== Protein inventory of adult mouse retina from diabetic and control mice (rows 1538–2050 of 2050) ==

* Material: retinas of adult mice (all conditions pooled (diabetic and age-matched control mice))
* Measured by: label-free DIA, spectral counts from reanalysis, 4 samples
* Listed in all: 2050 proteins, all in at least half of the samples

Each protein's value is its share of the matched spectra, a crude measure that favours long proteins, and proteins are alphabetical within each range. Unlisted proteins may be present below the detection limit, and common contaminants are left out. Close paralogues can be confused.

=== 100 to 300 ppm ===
Alpha-2-macroglobulin-P (A2m); Monoacylglycerol lipase ABHD6 (Abhd6); Acetyl-CoA carboxylase 1 (Acaca); Aminoacylase-1 (Acy1); Afadin (Afdn); Arf-GAP domain and FG repeat-containing protein 1 (Agfg1); AHNAK nucleoprotein (Ahnak); AHNAK nucleoprotein 2 (Ahnak2); Activator of 90 kDa heat shock protein ATPase homolog 1 (Ahsa1); Aminoacyl tRNA synthase complex-interacting multifunctional protein 2 (Aimp2); AP-2 complex subunit sigma (Ap2s1); AP-3 complex subunit mu-2 (Ap3m2); ATP synthase F(1) complex subunit epsilon, mitochondrial (Atp5f1e); Ataxin-10 (Atxn10).
BBSome complex member BBS7 (Bbs7); Basal cell adhesion molecule (Bcam); eIF5-mimic protein 2 (Bzw1); eIF5-mimic protein 1 (Bzw2); Multifunctional protein CAD (Cad); PAT complex subunit CCDC47 (Ccdc47); Leukocyte surface antigen CD47 (Cd47); Cap-specific mRNA (nucleoside-2'-O-)-methyltransferase 1 (Cmtr1); Collagen alpha-1(XVIII) chain (Col18a1); Coatomer subunit epsilon (Cope); Coronin-2B (Coro2b); Cytochrome c oxidase subunit 5A, mitochondrial (Cox5a); Acyl-CoA-binding protein (Dbi); Dystrophin (Dmd).
DnaJ homolog subfamily C member 11 (Dnajc11); A-type potassium channel modulatory protein DPP6 (Dpp6); Dr1-associated corepressor (Drap1); Dual specificity protein phosphatase 3 (Dusp3); Enoyl-CoA delta isomerase 1, mitochondrial (Eci1); Endothelial differentiation-related factor 1 (Edf1); Eukaryotic translation initiation factor 3 subunit H (Eif3h); Eukaryotic translation initiation factor 3 subunit J-A (Eif3j1); ELAV-like protein 3 (Elavl3); Espin (Espn); FERM, ARHGEF and pleckstrin domain-containing protein 1 (Farp1); Ferrochelatase, mitochondrial (Fech); RNA-binding protein FXR1 (Fxr1); Ras GTPase-activating protein-binding protein 1 (G3bp1).
Glutamate--cysteine ligase catalytic subunit (Gclc); Lacrein (Gm1553); Guanine nucleotide-binding protein G(i) subunit alpha-1 (Gnai1); Glucosamine-6-phosphate deaminase 2 (Gnpda2); Glutathione S-transferase A3 (Gsta3); Guanylyl cyclase-activating protein 1 (Guca1a); Serine protease HTRA2, mitochondrial (Htra2); Kinesin-like protein KIF1A (Kif1a); Serine beta-lactamase-like protein LACTB, mitochondrial (Lactb); U6 snRNA-associated Sm-like protein LSm4 (Lsm4); Microtubule-associated serine/threonine-protein kinase 4 (Mast4); Methyl-CpG-binding domain protein 2 (Mbd2); Magnesium-dependent phosphatase 1 (Mdp1); Microfibrillar-associated protein 1A (Mfap1a).
Glutathione S-transferase 3, mitochondrial (Mgst3); Malectin (Mlec); Mannose-6-phosphate isomerase (Mpi); Mitochondrial fission process protein 1 (Mtfp1); Serine/threonine-protein kinase mTOR (Mtor); Neutral cholesterol ester hydrolase 1 (Nceh1); NADH dehydrogenase [ubiquinone] 1 alpha subcomplex subunit 5 (Ndufa5); NADH dehydrogenase [ubiquinone] 1 beta subcomplex subunit 3 (Ndufb3); NADH dehydrogenase [ubiquinone] 1 beta subcomplex subunit 9 (Ndufb9); Adaptin ear-binding coat-associated protein 1 (Necap1); Omega-amidase NIT2 (Nit2); Nucleoside diphosphate kinase 3 (Nme3); RNA-binding protein Nova-2 (Nova2); Nucleoporin NUP35 (Nup35).
OCIA domain-containing protein 2 (Ociad2); 5-oxoprolinase (Oplah); Medium-wave-sensitive opsin 1 (Opn1mw); Calmodulin regulator protein PCP4 (Pcp4); 28 kDa heat- and acid-stable phosphoprotein (Pdap1); Programmed cell death protein 6 (Pdcd6); Phosphopentomutase (Pgm2); PHD finger-like domain-containing protein 5A (Phf5a); Plectin (Plec); DNA-directed RNA polymerase II subunit RPB2 (Polr2b); DNA-directed RNA polymerase II subunit RPB3 (Polr2c); Serine/threonine-protein phosphatase 5 (Ppp5c); cAMP-dependent protein kinase catalytic subunit beta (Prkacb); Proline dehydrogenase 1, mitochondrial (Prodh).
Pyrroline-5-carboxylate reductase 3 (Pycr3); Glycogen phosphorylase, liver form (Pygl); Partner of Y14 and mago (Pym1); Serine hydrolase RBBP9 (Rbbp9); RNA-binding protein 12 (Rbm12); RNA-binding protein 26 (Rbm26); Retinol dehydrogenase 14 (Rdh14); Receptor expression-enhancing protein 5 (Reep5); Small ribosomal subunit protein uS12 (Rps23); Small ribosomal subunit protein eS24 (Rps24); Phosphatidylinositol-3-phosphatase SAC1 (Sacm1l); Alpha-1-antitrypsin 1-5 (Serpina1e); Splicing factor 3B subunit 6 (Sf3b6); Small glutamine-rich tetratricopeptide repeat-containing protein beta (Sgtb).
Endophilin-B1 (Sh3glb1); Vesicular glutamate transporter 1 (Slc17a7); Survival of motor neuron-related-splicing factor 30 (Smndc1); WD40 repeat-containing protein SMU1 (Smu1); U1 small nuclear ribonucleoprotein C (Snrpc); Small nuclear ribonucleoprotein G (Snrpg); Beta-2-syntrophin (Sntb2); Protein SON (Son); Proto-oncogene tyrosine-protein kinase Src (Src); Translocon-associated protein subunit delta (Ssr4); Spermatid perinuclear RNA-binding protein (Strbp); Dolichyl-diphosphooligosaccharide--protein glycosyltransferase subunit STT3B (Stt3b); Syntaxin-7 (Stx7); SURP and G-patch domain-containing protein 2 (Sugp2).
Tubulin-specific chaperone A (Tbca); Tudor domain-containing protein 7 (Tdrd7); Protein-glutamine gamma-glutamyltransferase 2 (Tgm2); Nucleolysin TIAR (Tial1); Thioredoxin-related transmembrane protein 1 (Tmx1); Toll-interacting protein (Tollip); Telomerase RNA component interacting RNase (Trir); Elongation factor Ts, mitochondrial (Tsfm); Tubulin--tyrosine ligase-like protein 12 (Ttll12); Thioredoxin domain-containing protein 12 (Txndc12); 5,6-dihydroxyindole-2-carboxylic acid oxidase (Tyrp1); Ubiquitin-conjugating enzyme E2 E3 (Ube2e3); Ubiquitin-conjugating enzyme E2 variant 2 (Ube2v2); UBX domain-containing protein 1 (Ubxn1).
Ubiquitin carboxyl-terminal hydrolase 9X (Usp9x); WW domain-binding protein 2 (Wbp2); WD repeat-containing protein 37 (Wdr37); WD repeat-containing protein 82 (Wdr82).

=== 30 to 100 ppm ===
Uncharacterized protein (1810009N02Rik); Mth938 domain-containing protein (Aamdc); Lysophosphatidylserine lipase ABHD12 (Abhd12); Phosphatidylserine lipase ABHD16A (Abhd16a); Abl interactor 1 (Abi1); Actin-binding LIM protein 1 (Ablim1); Acyl-coenzyme A thioesterase 11 (Acot11); Acyl-coenzyme A thioesterase 13 (Acot13); Adenylosuccinate synthetase isozyme 1 (Adss1); Arf-GAP with GTPase, ANK repeat and PH domain-containing protein 3 (Agap3); Acylglycerol kinase, mitochondrial (Agk); Agrin (Agrn); Putative adenosylhomocysteinase 3 (Ahcyl2); Adenylate kinase 2, mitochondrial (Ak2); Adenylate kinase 4, mitochondrial (Ak4); A-kinase anchor protein 12 (Akap12); A-kinase anchor protein 8 (Akap8); Delta-aminolevulinic acid dehydratase (Alad); Aldehyde dehydrogenase, cytosolic 1 (Aldh1a7); RNA demethylase ALKBH5 (Alkbh5).
APC membrane recruitment protein 2 (Amer2); Ankyrin-1 (Ank1); Anoctamin-2 (Ano2); Annexin A4 (Anxa4); AP-1 complex subunit gamma-1 (Ap1g1); ADP-ribosylation factor 6 (Arf6); Brefeldin A-inhibited guanine nucleotide-exchange protein 1 (Arfgef1); Arfaptin-2 (Arfip2); Protein ARK2N (Ark2n); Armadillo repeat-containing protein 10 (Armc10); Actin-related protein 2/3 complex subunit 3 (Arpc3); Actin-related protein 2/3 complex subunit 5 (Arpc5); V-type proton ATPase subunit S1 (Atp6ap1); V-type proton ATPase subunit F (Atp6v1f); Ataxin-2-like protein (Atxn2l); Tyrosine-protein kinase BAZ1B (Baz1b); BBSome complex member BBS4 (Bbs4); Protein PTHB1 (Bbs9); Bcl-2-like protein 13 (Bcl2l13); Transcription factor BTF3 (Btf3).
Calcium-binding protein 39 (Cab39); Voltage-dependent calcium channel subunit alpha-2/delta-1 (Cacna2d1); Calcium/calmodulin-dependent protein kinase type 1D (Camk1d); Caveolin-1 (Cav1); Caveolae-associated protein 1 (Cavin1); Chromobox protein homolog 5 (Cbx5); Mitochondrial potassium channel (Ccdc51); Coiled-coil domain-containing protein 70 (Ccdc70); Cyclin-K (Ccnk); OX-2 membrane glycoprotein (Cd200); CD2 antigen cytoplasmic tail-binding protein 2 (Cd2bp2); CD44 antigen (Cd44); CD9 antigen (Cd9); Cyclin-dependent kinase 9 (Cdk9); Protein CDV3 (Cdv3); CUGBP Elav-like family member 2 (Celf2); Carboxylesterase 1C (Ces1c); CGG triplet repeat-binding protein 1 (Cggbp1); Choline/ethanolamine kinase (Chkb); Charged multivesicular body protein 2a (Chmp2a).
Anamorsin (Ciapin1); CDGSH iron-sulfur domain-containing protein 2 (Cisd2); CLIP-associating protein 1 (Clasp1); Chloride intracellular channel protein 6 (Clic6); Methylosome subunit pICln (Clns1a); ATP-dependent Clp protease proteolytic subunit, mitochondrial (Clpp); CCHC-type zinc finger nucleic acid binding protein (Cnbp); 2',3'-cyclic-nucleotide 3'-phosphodiesterase (Cnp); Collagen alpha-1(I) chain (Col1a1); Collagen alpha-2(I) chain (Col1a2); Collagen alpha-2(IV) chain (Col4a2); Coatomer subunit zeta-1 (Copz1); Coronin-7 (Coro7); Cytochrome c oxidase subunit 4 isoform 2, mitochondrial (Cox4i2); Oxygen-dependent coproporphyrinogen-III oxidase, mitochondrial (Cpox); Crk-like protein (Crkl); Crooked neck-like protein 1 (Crnkl1); Casein kinase I isoform alpha (Csnk1a1); Chondroitin sulfate proteoglycan 5 (Cspg5); Cleavage stimulation factor subunit 2 (Cstf2).
Cullin-4B (Cul4b); Cytochrome b5 (Cyb5a); Dephospho-CoA kinase domain-containing protein (Dcakd); Serine/threonine-protein kinase DCLK1 (Dclk1); Dynactin subunit 3 (Dctn3); Dynactin subunit 6 (Dctn6); ATP-dependent RNA helicase DDX39A (Ddx39a); Density-regulated protein (Denr); Trans-1,2-dihydrobenzene-1,2-diol dehydrogenase (Dhdh); Dehydrogenase/reductase SDR family member 7 (Dhrs7); DnaJ homolog subfamily A member 4 (Dnaja4); DnaJ homolog subfamily B member 2 (Dnajb2); DnaJ homolog subfamily B member 4 (Dnajb4); Zinc finger protein DPF3 (Dpf3); Dolichol-phosphate mannosyltransferase subunit 1 (Dpm1); Protein Dr1 (Dr1); Dystrobrevin alpha (Dtna); Enoyl-CoA delta isomerase 2 (Eci2); EH domain-containing protein 4 (Ehd4); Eukaryotic translation initiation factor 2A (Eif2a).
Translation initiation factor eIF2B subunit epsilon (Eif2b5); Eukaryotic translation initiation factor 3 subunit F (Eif3f); Eukaryotic translation initiation factor 3 subunit G (Eif3g); Eukaryotic translation initiation factor 3 subunit K (Eif3k); Eukaryotic translation initiation factor 5B (Eif5b); Very long chain fatty acid elongase 4 (Elovl4); Emerin (Emd); Echinoderm microtubule-associated protein-like 3 (Eml3); Endonuclease domain-containing 1 protein (Endod1); Endonuclease G, mitochondrial (Endog); Epoxide hydrolase 1 (Ephx1); EPM2A-interacting protein 1 (Epm2aip1); Endoplasmic reticulum-Golgi intermediate compartment protein 1 (Ergic1); Electron transfer flavoprotein-ubiquinone oxidoreductase, mitochondrial (Etfdh); Exosome complex component MTR3 (Exosc6); Ezrin (Ezr); FAS-associated factor 2 (Faf2); Oxaloacetate tautomerase Fahd2a, mitochondrial (Fahd2a); Constitutive coactivator of PPAR-gamma-like protein 2 (Fam120c); F-box only protein 22 (Fbxo22).
Fibrinogen alpha chain (Fga); Four and a half LIM domains protein 1 (Fhl1); Peptidyl-prolyl cis-trans isomerase FKBP2 (Fkbp2); Peptidyl-prolyl cis-trans isomerase FKBP5 (Fkbp5); Filamin-B (Flnb); Flotillin-1 (Flot1); Fragile X messenger ribonucleoprotein 1 (Fmr1); Ketosamine-3-kinase (Fn3krp); FYVE and coiled-coil domain-containing protein 1 (Fyco1); Lysosomal alpha-glucosidase (Gaa); GA-binding protein alpha chain (Gabpa); Galactokinase (Galk1); N-acetylgalactosamine kinase (Galk2); Transcriptional repressor p66 alpha (Gatad2a); Glycine cleavage system H protein, mitochondrial (Gcsh); Lysophospholipase D GDPD1 (Gdpd1); GDP-L-fucose synthase (Gfus); Guanine nucleotide-binding protein subunit alpha-11 (Gna11); Guanine nucleotide-binding protein subunit alpha-13 (Gna13); Guanine nucleotide-binding protein G(i) subunit alpha-3 (Gnai3).
Guanine nucleotide-binding protein-like 1 (Gnl1); Golgin subfamily A member 2 (Golga2); Glutathione peroxidase 3 (Gpx3); Glutamate receptor 2 (Gria2); Grifin (Grifin); Guanylyl cyclase-activating protein 2 (Guca1b); Guanylate cyclase soluble subunit alpha-1 (Gucy1a1); Retinal guanylyl cyclase 2 (Gucy2f); Protein deacetylase HDAC6 (Hdac6); 3-hydroxyisobutyryl-CoA hydrolase, mitochondrial (Hibch); Adenosine 5'-monophosphoramidase HINT2 (Hint2); Hydroxymethylglutaryl-CoA synthase, cytoplasmic (Hmgcs1); Non-histone chromosomal protein HMG-17 (Hmgn2); High mobility group nucleosome-binding domain-containing protein 3 (Hmgn3); Protein Hook homolog 3 (Hook3); Neuron-specific calcium-binding protein hippocalcin (Hpca); Heat shock protein 105 kDa (Hsph1); Immunoglobulin-binding protein 1 (Igbp1); Integrin-linked kinase-associated serine/threonine phosphatase 2C (Ilkap); Probable E3 ubiquitin-protein ligase IRF2BPL (Irf2bpl).
Integrin beta-1 (Itgb1); BTB/POZ domain-containing protein KCTD8 (Kctd8); Lysine-specific histone demethylase 1A (Kdm1a); Lysine-specific demethylase 3B (Kdm3b); Alpha-ketoglutarate dehydrogenase component 4 (Kgd4); Laminin subunit alpha-5 (Lama5); Lysosome-associated membrane glycoprotein 1 (Lamp1); Lysosome-associated membrane glycoprotein 2 (Lamp2); Ragulator complex protein LAMTOR1 (Lamtor1); Ragulator complex protein LAMTOR3 (Lamtor3); Glutathione S-transferase LANCL1 (Lancl1); Leucine carboxyl methyltransferase 1 (Lcmt1); Lengsin (Lgsn); Protein lin-7 homolog C (Lin7c); Lipase (Lipo1); Prolow-density lipoprotein receptor-related protein 1 (Lrp1); Alpha-2-macroglobulin receptor-associated protein (Lrpap1); Leucine-rich repeat-containing protein 47 (Lrrc47); Protein LSM12 (Lsm12); Protein LSM14 homolog A (Lsm14a).
Cation-dependent mannose-6-phosphate receptor (M6pr); Putative nucleotidyltransferase MAB21L1 (Mab21l1); ADP-ribose glycohydrolase MACROD1 (Macrod1); Mesencephalic astrocyte-derived neurotrophic factor (Manf); Amine oxidase [flavin-containing] A (Maoa); Microtubule-associated protein 1 light chain 3 alpha (Map1lc3a); E3 ubiquitin-protein ligase MARCHF5 (Marchf5); Muscleblind-like protein 2 (Mbnl2); Protein MEMO1 (Memo1); Methionine aminopeptidase 2 (Metap2); Lactadherin (Mfge8); Microsomal glutathione S-transferase 1 (Mgst1); Proliferation marker protein Ki-67 (Mki67); 55 kDa erythrocyte membrane protein (Mpp1); 3-mercaptopyruvate sulfurtransferase (Mpst); C-1-tetrahydrofolate synthase, cytoplasmic (Mthfd1); Monofunctional C1-tetrahydrofolate synthase, mitochondrial (Mthfd1l); Exosome RNA helicase MTR4 (Mtrex); Protein MTSS 2 (Mtss2); Metaxin-1 (Mtx1).
Myosin regulatory light polypeptide 9 (Myl9); Myosin light chain kinase, smooth muscle (Mylk); Nuclear autoantigenic sperm protein (Nasp); Neurobeachin (Nbea); Neurochondrin (Ncdn); BOS complex subunit NCLN (Ncln); Nidogen-1 (Nid1); Nidogen-2 (Nid2); NIF3-like protein 1 (Nif3l1); Protein NipSnap homolog 1 (Nipsnap1); Neuroligin-2 (Nlgn2); Nuclear protein localization protein 4 homolog (Nploc4); Cytosolic 5'-nucleotidase 3A (Nt5c3a); 5'-nucleotidase domain-containing protein 3 (Nt5dc3); Tudor-interacting repair regulator protein (Nudt16l1); Diphosphoinositol polyphosphate phosphohydrolase 2 (Nudt4); Nuclear pore complex protein Nup155 (Nup155); Nuclear pore complex protein Nup214 (Nup214); Odorant-binding protein 1b (Obp1b); Protein O-GlcNAcase (Oga).
UDP-N-acetylglucosamine--peptide N-acetylglucosaminyltransferase 110 kDa subunit (Ogt); Serine/threonine-protein kinase OSR1 (Oxsr1); Phosphofurin acidic cluster sorting protein 1 (Pacs1); Protein-arginine deiminase type-2 (Padi2); Polyadenylate-binding protein-interacting protein 1 (Paip1); Serine/threonine-protein kinase PAK 3 (Pak3); 4'-phosphopantetheine phosphatase (Pank4); Poly(rC)-binding protein 4 (Pcbp4); Propionyl-CoA carboxylase beta chain, mitochondrial (Pccb); mRNA (2'-O-methyladenosine-N(6)-)-methyltransferase (Pcif1); Proliferating cell nuclear antigen (Pcna); Programmed cell death protein 4 (Pdcd4); Programmed cell death protein 5 (Pdcd5); Phosducin-like protein (Pdcl); Pyridoxal-dependent decarboxylase domain-containing protein 1 (Pdxdc1); Astrocytic phosphoprotein PEA-15 (Pea15); Histone lysine demethylase PHF8 (Phf8); D-3-phosphoglycerate dehydrogenase (Phgdh); Phosphatidylinositol 4-kinase alpha (Pi4ka); Peptidyl-prolyl cis-trans isomerase NIMA-interacting 1 (Pin1).
PITH domain-containing protein 1 (Pithd1); Phospholipase A-2-activating protein (Plaa); Pleiotropic regulator 1 (Plrg1); Plastin-3 (Pls3); Plexin-B2 (Plxnb2); Phosphomannomutase 1 (Pmm1); DNA-directed RNA polymerases I, II, and III subunit RPABC1 (Polr2e); Peptidyl-prolyl cis-trans isomerase E (Ppie); Peptidyl-prolyl cis-trans isomerase H (Ppih); Protein phosphatase 1A (Ppm1a); Protein phosphatase 1 regulatory subunit 12A (Ppp1r12a); Neurabin-2 (Ppp1r9b); Serine/threonine-protein phosphatase 2A 56 kDa regulatory subunit epsilon isoform (Ppp2r5e); Serine/threonine-protein phosphatase 4 regulatory subunit 2 (Ppp4r2); Serine/threonine-protein phosphatase 6 regulatory subunit 3 (Ppp6r3); PRA1 family protein 2 (Praf2); Prolyl endopeptidase-like (Prepl); Interferon-inducible double-stranded RNA-dependent protein kinase activator A (Prkra); Pre-mRNA-splicing factor 38B (Prpf38b); 26S proteasome non-ATPase regulatory subunit 14 (Psmd14).
Proteasome activator complex subunit 2 (Psme2); Phosphoserine phosphatase (Psph); Prostaglandin-H2 D-isomerase (Ptgds); Phosphatidylglycerophosphatase and protein-tyrosine phosphatase 1 (Ptpmt1); Receptor-type tyrosine-protein phosphatase zeta (Ptprz1); 6-pyruvoyl tetrahydrobiopterin synthase (Pts); Pyrroline-5-carboxylate reductase 2 (Pycr2); Glutamine--tRNA ligase (Qars1); Ras-related protein Rab-28 (Rab28); Rab-3A-interacting protein (Rab3ip); Ras-related protein Rab-4B (Rab4b); Ras-related protein Rab-8B (Rab8b); Rab GTPase-activating protein 1 (Rabgap1); Rab-like protein 6 (Rabl6); Rap1 GTPase-activating protein 1 (Rap1gap); RNA-binding protein 10 (Rbm10); RNA-binding protein 15 (Rbm15); Splicing factor 45 (Rbm17); E3 ubiquitin-protein ligase RBX1 (Rbx1); Retinol dehydrogenase 11 (Rdh11).
Regulator of G-protein signaling 7 (Rgs7); E3 ubiquitin-protein ligase RING1 (Ring1); Regulator of microtubule dynamics protein 3 (Rmdn3); RING finger protein 113A (Rnf113a2); Aminopeptidase B (Rnpep); RNA-binding protein Ro60 (RO60); Protein rogdi homolog (Rogdi); Large ribosomal subunit protein eL24 (Rpl24); Large ribosomal subunit protein uL29 (Rpl35); Large ribosomal subunit protein eL43 (Rpl37a); Small ribosomal subunit protein eS12 (Rps12); Ras-related protein R-Ras2 (Rras2); Sterile alpha motif domain-containing protein 11 (Samd11); Small COPII coat GTPase SAR1B (Sar1b); NAD(+) hydrolase SARM1 (Sarm1); Secretory carrier-associated membrane protein 3 (Scamp3); Protein scribble homolog (Scrib); Succinate dehydrogenase cytochrome b560 subunit, mitochondrial (Sdhc); Epimerase family protein SDR39U1 (Sdr39u1); Signal peptidase complex catalytic subunit SEC11A (Sec11a).
SEC23-interacting protein (Sec23ip); Protein transport protein Sec61 subunit beta (Sec61b); Protein sel-1 homolog 1 (Sel1l); Serpin H1 (Serpinh1); Splicing factor 3A subunit 2 (Sf3a2); Serine hydroxymethyltransferase, mitochondrial (Shmt2); Monocarboxylate transporter 4 (Slc16a3); Solute carrier family 25 member 33 (Slc25a33); Solute carrier family 25 member 35 (Slc25a35); Long-chain fatty acid transport protein 1 (Slc27a1); Band 3 anion transport protein (Slc4a1); Structural maintenance of chromosomes flexible hinge domain-containing protein 1 (Smchd1); Single-strand selective monofunctional uracil DNA glycosylase (Smug1); Synaptosomal-associated protein 47 (Snap47); U2 small nuclear ribonucleoprotein B'' (Snrpb2); Small nuclear ribonucleoprotein Sm D1 (Snrpd1); Sorting nexin-27 (Snx27); Sorting nexin-5 (Snx5); Sperm-associated antigen 7 (Spag7); C-Jun-amino-terminal kinase-interacting protein 4 (Spag9).
Msx2-interacting protein (Spen); Testican-2 (Spock2); SLIT-ROBO Rho GTPase-activating protein 3 (Srgap3); Signal recognition particle 14 kDa protein (Srp14); Signal recognition particle subunit SRP68 (Srp68); Serine and arginine-rich splicing factor 11 (Srsf11); Signal transducing adapter molecule 1 (Stam); Serine/threonine-protein kinase 24 (Stk24); Stathmin (Stmn1); Striatin-3 (Strn3); Syntaxin-binding protein 5 (Stxbp5); Succinate--CoA ligase [GDP-forming] subunit beta, mitochondrial (Suclg2); Nesprin-1 (Syne1); Transgelin (Tagln); Tubulin-folding cofactor B (Tbcb); Tubulin-specific chaperone C (Tbcc); Transducin beta-like protein 2 (Tbl2); Very-long-chain enoyl-CoA reductase (Tecr); Telomeric repeat-binding factor 2 (Terf2); Tubulointerstitial nephritis antigen-like (Tinagl1).
Translation machinery-associated protein 7 (Tma7); Calcium load-activated calcium channel (Tmco1); Transmembrane emp24 domain-containing protein 9 (Tmed9); Cell cycle control protein 50A (Tmem30a); Transmembrane protein 33 (Tmem33); Novel acetylcholine receptor chaperone (Tmem35a); Tensin-1 (Tns1); Mitochondrial import receptor subunit TOM40 homolog (Tomm40); TOX high mobility group box family member 3 (Tox3); Tropomyosin alpha-1 chain (Tpm1); Tripeptidyl-peptidase 1 (Tpp1); Tripeptidyl-peptidase 2 (Tpp2); EKC/KEOPS complex subunit Tprkb (Tprkb); Trafficking protein particle complex subunit 3 (Trappc3); Trafficking protein particle complex subunit 5 (Trappc5); Multifunctional methyltransferase subunit TRM112-like protein (Trmt112); Thiosulfate sulfurtransferase (Tst); Tubby protein (Tub); Thioredoxin domain-containing protein 17 (Txndc17); Thioredoxin domain-containing protein 5 (Txndc5).
U2 snRNP-associated SURP motif-containing protein (U2surp); Ubiquitin-conjugating enzyme E2 K (Ube2k); (E3-independent) E2 ubiquitin-conjugating enzyme UBE2O (Ube2o); Nucleolar transcription factor 1 (Ubtf); UBX domain-containing protein 4 (Ubxn4); UBX domain-containing protein 7 (Ubxn7); Ubiquitin-fold modifier 1 (Ufm1); Ubiquinol-cytochrome c reductase complex assembly factor 2 (Uqcc2); Ubiquitin carboxyl-terminal hydrolase 47 (Usp47); Vascular endothelial zinc finger 1 (Vezf1); Vacuolar protein sorting-associated protein 26A (Vps26a); Serine/threonine-protein kinase VRK1 (Vrk1); Vesicle transport through interaction with t-SNAREs homolog 1B (Vti1b); von Willebrand factor A domain-containing protein 5A (Vwa5a); WD repeat-containing protein 5 (Wdr5); Wolframin (Wfs1); Exportin-5 (Xpo5); Protein YIPF5 (Yipf5); Transcriptional repressor protein YY1 (Yy1); Zinc finger CCCH domain-containing protein 11A (Zc3h11a).
Zinc finger CCCH domain-containing protein 14 (Zc3h14); Zinc finger CCCH domain-containing protein 18 (Zc3h18); DBIRD complex subunit ZNF326 (Znf326).